Title: Gallus gallus ENG (ZP domain-containing protein)

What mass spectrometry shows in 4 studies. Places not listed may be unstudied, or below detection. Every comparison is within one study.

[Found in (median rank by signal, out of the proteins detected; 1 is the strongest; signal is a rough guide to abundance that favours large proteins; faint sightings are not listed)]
  liver  #1600 of 5300 (1 study)
  bursa of Fabricius (Gallus gallus with Reticuloendotheliosis virus)  #1900 of 5600 (1 study)
  chondrogenic micromass culture  #3300 of 5900 (1 study)

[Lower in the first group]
  day 6 vs day 1 of chondrogenic culture — chondrogenic micromass cultures from chicken embryonic limb bud chondroprogenitor cells — 1.8x (n=3)

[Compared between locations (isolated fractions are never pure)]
  migrasomes (collagen) vs cell body — Gallus gallus embryo cells — 3.5x higher (n=3)